## Golgi-targeted versus cytosolic TurboID labelling in Drosophila larval fat body at the start of wing disc repair [1-146 of 292]

In this experiment, TurboID fused to the Golgi N-glycosylation enzyme Mgat2 was compared with untargeted cytosolic TurboID. Both were expressed only in the larval fat body of biotin-fed larvae. Wing imaginal discs had been ablated with a temperature-sensitive diphtheria toxin, and fat bodies were collected at the moment of return to the restrictive temperature (0 h). Biotinylated proteins were purified on NeutrAvidin beads.

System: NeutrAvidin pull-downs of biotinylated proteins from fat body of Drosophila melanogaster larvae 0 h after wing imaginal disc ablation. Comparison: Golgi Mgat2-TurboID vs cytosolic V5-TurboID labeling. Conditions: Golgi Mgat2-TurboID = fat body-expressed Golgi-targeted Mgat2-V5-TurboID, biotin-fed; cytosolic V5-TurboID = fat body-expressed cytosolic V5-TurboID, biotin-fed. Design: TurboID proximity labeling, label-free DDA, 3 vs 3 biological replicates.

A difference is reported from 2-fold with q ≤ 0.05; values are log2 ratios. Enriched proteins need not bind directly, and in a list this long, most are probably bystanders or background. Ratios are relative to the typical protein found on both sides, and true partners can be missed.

Of 1028 proteins tested, 292 were enriched.

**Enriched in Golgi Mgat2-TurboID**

| gene | accession | protein name | log2 ratio | replicates agreeing |
| --- | --- | --- | --- | --- |
| Fkbp14 | Q9V3V2 | Peptidylprolyl isomerase | +11.3 | 3/3 |
| sel | Q7JXF7 | Protein seele | +11.3 | 3/3 |
| CG9911 | Q95TL8 | CG9911, isoform A | +10.9 | 3/3 |
| EG:25E8.1 | O46067 | CG2918, isoform A | +10.5 | 3/3 |
| scf | Q9W0H8 | Reticulocalbin-3 | +10.4 | 3/3 |
| CG12213 | A8JQY2 | Uncharacterized protein, isoform C | +10.3 | 3/3 |
| ERp60 | Q3YMU0 | Protein disulfide-isomerase | +10.2 | 3/3 |
| Hmu | Q9VB46 | Adipocyte plasma membrane-associated protein Hemomucin | +9.9 | 3/3 |
| boca | Q8T9B6 | LDLR chaperone boca | +9.8 | 3/3 |
| Uggt | Q09332 | UDP-glucose:glycoprotein glucosyltransferase | +9.2 | 3/3 |
| Dmel\CG6766 | Q9VKC7 | Endoplasmic reticulum lectin 1 | +9.1 | 3/3 |
| P58IPK | Q9VHA8 | LD25575p | +9.0 | 3/3 |
| Alg12 | Q9VH78 | Dol-P-Man:Man(7)GlcNAc(2)-PP-Dol alpha-1,6-mannosyltransferase | +8.8 | 3/3 |
| Dmel\CG9257 | Q9VIG0 | Malectin domain-containing protein | +8.7 | 3/3 |
| Calr | Q53YH3 | Calreticulin, isoform B | +8.7 | 3/3 |
| anon-WO0118547.323 | Q9VVW7 | Canopy b | +8.6 | 3/3 |
| Creld | Q9VPJ0 | RE58433p | +8.5 | 3/3 |
| Pdi | X2JGP4 | Protein disulfide-isomerase | +8.4 | 3/3 |
| alpha-Man-Ib | Q9VAP8 | alpha-1,2-Mannosidase | +8.3 | 3/3 |
| Dmel\CG1371 | A1Z843 | Nodal modulator 3 | +8.2 | 3/3 |
| Asph | A0A0B4KFS5 | Aspartyl beta-hydroxylase, isoform L | +8.2 | 3/3 |
| NTPase | M9PBV2 | NTPase, isoform F | +8.2 | 3/3 |
| Dmel\CG8507 | Q9VH64 | LD29322p | +8.1 | 3/3 |
| Dmel\CG7011 | Q9VUM3 | Endoplasmic reticulum-Golgi intermediate compartment protein 3 | +8.0 | 3/3 |
| Obp99c | Q9VAI9 | GEO07291p1 | +8.0 | 3/3 |
| TotA | Q8IN44 | Protein Turandot A | +7.8 | 3/3 |
| Gp210 | A1Z6H7 | Nuclear pore membrane glycoprotein 210 | +7.8 | 3/3 |
| Dmel\CG2233 | Q9W3L4 | GH20802p | +7.8 | 3/3 |
| NUCB1 | Q9VVK7 | Nucleobindin 1 | +7.7 | 3/3 |
| Sil1 | Q9VBV5 | Nucleotide exchange factor Sil1 | +7.7 | 3/3 |
| ergic53 | Q9V3A8 | Ergic53, isoform A | +7.5 | 3/3 |
| CaBP1 | Q9V438 | Protein disulfide-isomerase A6 homolog | +7.5 | 3/3 |
| Dmel\CG16713 | Q9VQT7 | RH15675p | +7.4 | 3/3 |
| IM33 | Q9VQT8 | Immune induced molecule 33, isoform A | +7.4 | 3/3 |
| Tango1 | Q9VMA7 | Transport and Golgi organization protein 1 | +7.1 | 3/3 |
| CG31915 | Q8IPK4 | Glycosyltransferase 25 family member | +7.0 | 3/3 |
| Obp99b | D1FYT3 | GEO09079p1 | +7.0 | 3/3 |
| Gp93 | Q9VAY2 | Glycoprotein 93 | +6.9 | 3/3 |
| Hrd3 | Q9V415 | Hrd3, isoform A | +6.8 | 3/3 |
| Tep2 | Q9NFV7 | CD109 antigen | +6.8 | 3/3 |
| Spp | Q9VPQ7 | SD07518p | +6.7 | 3/3 |
| CG42354 | M9PHV4 | Uncharacterized protein, isoform F | +6.7 | 3/3 |
| GAA1 | Q9W464 | Glycosylphosphatidylinositol anchor attachment 1 ortholog | +6.7 | 3/3 |
| CG30091 | A1ZA34 | Peptidase S1 domain-containing protein | +6.5 | 3/3 |
| Fer2LCH | A0A0B4KHF0 | Ferritin | +6.4 | 3/3 |
| Pal1 | B6IDN2 | peptidylamidoglycolate lyase | +6.4 | 3/3 |
| Lsp1alpha | P11995 | Larval serum protein 1 alpha chain | +6.4 | 3/3 |
| Dmel\CG8100 | Q9VUC9 | CG8100, isoform A | +6.1 | 3/3 |
| Dmel\CG12121 | Q9W366 | RE59932p | +6.0 | 3/3 |
| Prx4 | Q9V3Q4 | thioredoxin-dependent peroxiredoxin | +5.9 | 3/3 |
| BEST:LD29996 | Q9VNA3 | GH21273p | +5.8 | 3/3 |
| Jheh2 | Q7KB18 | Epoxide hydrolase | +5.7 | 3/3 |
| CG9512 | Q9VY05 | CG9512, isoform A | +5.6 | 3/3 |
| lectin-28C | Q9VLW1 | Lectin type C | +5.6 | 3/3 |
| PEK | Q9NIV1 | Eukaryotic translation initiation factor 2-alpha kinase | +5.5 | 3/3 |
| Torsin | O77277 | Torsin-like protein | +5.3 | 3/3 |
| CG3887 | M9PCL4 | CG3887, isoform B | +5.2 | 3/3 |
| l(1)G0320 | Q9W335 | Translocon-associated protein subunit alpha | +5.0 | 3/3 |
| CG17465 | Q9VIK7 | LD18032p | +5.0 | 3/3 |
| Fer1HCH | Q7KRU8 | Ferritin heavy chain | +5.0 | 3/3 |
| Acsf2 | Q9VMR6 | Medium-chain acyl-CoA ligase ACSF2, mitochondrial | +5.0 | 3/3 |
| MSBP | Q9VXM4 | LD12946p | +4.9 | 3/3 |
| Hsc70-3 | F3YDH0 | Heat shock 70-kDa protein cognate 3, isoform E | +4.8 | 3/3 |
| Lsp2 | X2JCV2 | Larval serum protein 2, isoform B | +4.7 | 3/3 |
| Edem2 | Q9VK27 | alpha-1,2-Mannosidase | +4.7 | 3/3 |
| Dmel\CG18563 | Q9VJD6 | LP21446p | +4.5 | 3/3 |
| Lsp1beta | X2J8F5 | Larval serum protein 1 beta, isoform B | +4.5 | 3/3 |
| Ero1L | Q9V3A6 | Ero1-like protein | +4.4 | 3/3 |
| Pgant5 | Q6WV17 | Polypeptide N-acetylgalactosaminyltransferase 5 | +4.4 | 3/3 |
| CG4972-RA | Q9VKZ7 | Nicalin | +4.4 | 3/3 |
| FucT6 | Q9VYV5 | Alpha-(1,6)-fucosyltransferase | +4.3 | 3/3 |
| Msr-110 | Q8IQ63 | Msr-110, isoform C | +4.3 | 3/3 |
| nrm | Q9VEG9 | Nurim homolog | +4.2 | 3/3 |
| Tig | X2JDD7 | Tiggrin, isoform B | +4.2 | 3/3 |
| apolpp | Q9V496 | Apolipophorins | +4.1 | 3/3 |
| PH4alphaEFB | Q9VA69 | Prolyl 4-hydroxylase alpha-related protein PH4[alpha]EFB | +4.1 | 3/3 |
| Tm1 | Q8IGY1 | RE08101p | +4.0 | 3/3 |
| Sdc | E1JGQ9 | Syndecan | +4.0 | 3/3 |
| Dmel\CG6067 | Q9W452 | Peptidase S1 domain-containing protein | +3.9 | 3/3 |
| Lsp1gamma | P11997 | Larval serum protein 1 gamma chain | +3.8 | 3/3 |
| Cnx99A | Q9VAL7 | Calnexin 99A, isoform A | +3.8 | 3/3 |
| CG2118 | Q9V9T5 | CG2118, isoform A | +3.8 | 3/3 |
| Col4a1 | P08120 | Collagen alpha-1(IV) chain | +3.7 | 3/3 |
| Fbp1 | Q04691 | Fat-body protein 1 | +3.7 | 3/3 |
| Mppa | Q7K3W2 | Mitochondrial-processing peptidase subunit alpha | +3.7 | 3/3 |
| vkg | Q9VMV5 | Viking, isoform A | +3.7 | 3/3 |
| LRP1 | A0A0B4KFD1 | LDL receptor protein 1, isoform F | +3.4 | 3/3 |
| pdgy | Q9VXZ8 | Luciferin 4-monooxygenase | +3.3 | 3/3 |
| trol | M9NET2 | Terribly reduced optic lobes, isoform AI | +3.2 | 3/3 |
| RpL27A | M9MRC9 | Large ribosomal subunit protein uL15 | +3.1 | 3/3 |
| Etf-QO | Q7JWF1 | Electron transfer flavoprotein-ubiquinone oxidoreductase, isoform A | +3.0 | 3/3 |
| Tmem131 | Q9V7H4 | Transmembrane protein 131 homolog | +3.0 | 3/3 |
| Syt1 | P21521 | Synaptotagmin 1 | +3.0 | 3/3 |
| Uev1A | Q9VRL1 | GEO06356p1 | +3.0 | 3/3 |
| Pepck2 | Q7JXB5 | Phosphoenolpyruvate carboxykinase [GTP] | +2.9 | 3/3 |
| Dmel\CG3534 | Q9VEQ0 | Xylulose kinase | +2.9 | 3/3 |
| EP(3)3622 | Q9VU13 | LD45603p | +2.8 | 3/3 |
| Hsp83 | P02828 | Heat shock protein 83 | +2.8 | 3/3 |
| Nab2 | Q9V3H9 | Zinc finger CCCH domain-containing protein 14 | +2.7 | 3/3 |
| kst | A8JNJ6 | Karst, isoform E | +2.7 | 3/3 |
| RpL35 | Q9W499 | Large ribosomal subunit protein uL29 | +2.7 | 3/3 |
| RpL27 | Q9VBN5 | 60S ribosomal protein L27 | +2.6 | 3/3 |
| Hn | P17276 | Protein henna | +2.6 | 3/3 |
| RpL7 | X2J5G6 | Ribosomal protein L7, isoform B | +2.6 | 3/3 |
| RpL32 | P04359 | Large ribosomal subunit protein eL32 | +2.6 | 3/3 |
| RpL18A | P41093 | Large ribosomal subunit protein eL20 | +2.5 | 3/3 |
| RpL8 | Q9V3G1 | Large ribosomal subunit protein uL2 | +2.5 | 3/3 |
| CG6415 | Q9VKR4 | Aminomethyltransferase | +2.5 | 3/3 |
| RpL13A | Q9VNE9 | Large ribosomal subunit protein uL13 | +2.5 | 3/3 |
| RpL4 | P09180 | Large ribosomal subunit protein uL4 | +2.5 | 3/3 |
| RpL18 | M9PHM6 | Ribosomal protein L18, isoform B | +2.5 | 3/3 |
| Ppn | Q868Z9 | Papilin | +2.5 | 3/3 |
| D2hgdh | Q7K511 | CG3835, isoform A | +2.4 | 3/3 |
| Mtap | A0A0B4KG54 | S-methyl-5'-thioadenosine phosphorylase | +2.4 | 3/3 |
| Tmem214 | Q9VKM7 | AT01533p | +2.4 | 3/3 |
| Dmel\CG11267 | Q9VU35 | 10 kDa heat shock protein, mitochondrial | +2.4 | 3/3 |
| OstDelta | Q7K110 | Dolichyl-diphosphooligosaccharide--protein glycosyltransferase subunit 2 | +2.4 | 3/3 |
| RpL6 | Q9V9W3 | Large ribosomal subunit protein eL6 | +2.4 | 3/3 |
| Nup153 | A8JV18 | Nucleoporin 153kD, isoform D | +2.4 | 3/3 |
| CG1354 | Q8SWU7 | Obg-like ATPase 1 | +2.4 | 3/3 |
| mys | X2JAU0 | Integrin beta | +2.4 | 3/3 |
| cathD | Q7K485 | Cathepsin D | +2.4 | 3/3 |
| RpL36A | Q9VLT7 | IP17351p | +2.4 | 3/3 |
| tyf | Q9W4M7 | Twenty-four, isoform B | +2.4 | 3/3 |
| RpL23A | Q9W0A8 | FI01658p | +2.3 | 3/3 |
| RpS26 | M9PG47 | 40S ribosomal protein S26 | +2.3 | 3/3 |
| RpS14b | X2JCX8 | GEO12513p1 | +2.3 | 3/3 |
| Stt3B | Q9XZ53 | Oligosaccharyl transferase 3 | +2.3 | 3/3 |
| Irc | Q9VEP8 | GH11385p | +2.2 | 3/3 |
| RpL37A | M9MRF2 | GEO09637p1 | +2.2 | 3/3 |
| GstD4 | Q9VG96 | Glutathione S-transferase D4 | +2.2 | 3/3 |
| RpL21 | Q9V9M7 | Large ribosomal subunit protein eL21 | +2.2 | 3/3 |

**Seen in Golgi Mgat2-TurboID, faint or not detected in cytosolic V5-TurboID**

| symbol | accession | name | replicates detected |
| --- | --- | --- | --- |
| CG42336 | A1Z8I8 | Uncharacterized protein, isoform E | 3/3 |
| prtp | Q9VYV3 | Thioredoxin domain-containing protein 5 homolog | 3/3 |
| Glg1 | M9PIG4 | Golgi complex-localized glycoprotein 1, isoform B | 3/3 |
| GlcAT-I | O97422 | Galactosylgalactosylxylosylprotein 3-beta-glucuronosyltransferase I | 3/3 |
| CG17271 | Q9VDI5 | Uncharacterized protein, isoform A | 3/3 |
| CG5390-RA | Q9VL01 | CG5390, isoform A | 3/3 |
| Manf | Q9XZ63 | Mesencephalic astrocyte-derived neurotrophic factor homolog | 3/3 |
| if | P12080 | Integrin alpha-PS2 | 3/3 |
| Gp150 | Q8MLT4 | Gp150, isoform D | 3/3 |
| CG9691 | Q9W306 | CG9691, isoform A | 3/3 |
| Pgant7 | Q8MV48 | N-acetylgalactosaminyltransferase 7 | 3/3 |
| Dmtn | E1JJ71 | Dementin, isoform H | 3/3 |
| GCS1 | Q9VZ04 | Glucosidase 1, isoform B | 3/3 |
| Dh44-R2 | E2QCM9 | Diuretic hormone 44 receptor 2, isoform B | 3/3 |

Secretory-pathway proteins dominate: ER folding enzymes (ERp60, Pdi, Fkbp14, calreticulin), glycan-processing enzymes (alpha-Man-Ib, Alg12, Uggt, GCS1, Pgant7) and Golgi-resident Glg1. Turandot A, a humoral stress peptide secreted by the fat body, is strongly enriched.